Serine/threonine-protein kinase RIO2 (PF3D7_0420100), Plasmodium falciparum

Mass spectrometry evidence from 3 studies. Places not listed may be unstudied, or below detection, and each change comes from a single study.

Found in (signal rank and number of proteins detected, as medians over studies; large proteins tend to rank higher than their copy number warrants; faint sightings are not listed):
• asexual blood stage (Plasmodium falciparum with Homo sapiens); no. 2200 of 5900 (1 study)
• cultured cells; no. 2000 of 3800 (2 studies, 1700 to 2400)
• gametocytes; no. 2900 of 4300 (1 study)

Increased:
• Plasmodium falciparum parasites in cultured human red blood cells, whole cell lysate | GID2 knockout vs wild type | 1.5× (n=5)